**Arabidopsis thaliana OFUT39, O-fucosyltransferase 39 [Q0WUZ5]**

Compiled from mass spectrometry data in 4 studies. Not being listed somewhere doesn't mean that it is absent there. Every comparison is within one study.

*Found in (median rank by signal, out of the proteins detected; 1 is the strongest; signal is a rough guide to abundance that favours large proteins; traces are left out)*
  root; rank 3800 of 7300 (2 studies, 3200 to 4400)
  whole plant; rank 5300 of 10000 (1 study)

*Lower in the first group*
  seeds of Arabidopsis thaliana accession Cvi-0 | imbibed (48 h) vs after-ripened seeds, monosomal fraction | 8.8-fold (n=3)
  seeds of Arabidopsis thaliana accession Cvi-0 vs seeds of Arabidopsis thaliana accession Col-0 | Cvi-0 vs Col-0, imbibed seeds, monosomal fraction | 2.8-fold (n=3)